**Fatty acid composition of purified spinal cord myelin from wild-type mice at postnatal day 21**

Myelin was purified by subcellular fractionation from the lumbosacral spinal cord of wild-type mice at weaning (postnatal day 21). A targeted LC-MS/MS panel measured common fatty acids and reported each as a share of the total measured. These wild-type animals are the controls for a study of kallikrein 6 (Klk6), a serine protease made by oligodendrocytes and implicated in neurodegeneration and spinal cord injury.

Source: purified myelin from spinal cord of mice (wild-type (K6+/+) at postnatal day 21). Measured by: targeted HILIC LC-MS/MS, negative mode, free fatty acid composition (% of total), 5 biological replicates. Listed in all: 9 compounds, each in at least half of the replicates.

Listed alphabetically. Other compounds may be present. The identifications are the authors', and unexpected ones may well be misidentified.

- Arachidonic acid
- DHA
- EPA
- Linoleic acid
- Myristic acid
- Oleic acid
- Palmitic acid
- Palmitoleic acid
- Stearic acid

The panel covers only nine saturated, monounsaturated and polyunsaturated fatty acids of 14 to 22 carbons, so the very long chain fatty acids typical of myelin sphingolipids are not included. The list is not ranked by amount.